Title: CLIC4 (Chloride intracellular channel protein) in Macaca fascicularis

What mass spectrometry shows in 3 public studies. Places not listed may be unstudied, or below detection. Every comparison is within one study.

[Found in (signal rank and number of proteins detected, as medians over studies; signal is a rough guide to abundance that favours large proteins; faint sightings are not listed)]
- spinal cord | rank 310 of 5200 (1 study)
- cerebral cortex | rank 600 of 5300 (1 study)
- liver | rank 930 of 4300 (1 study)
- sperm | rank 980 of 1500 (1 study)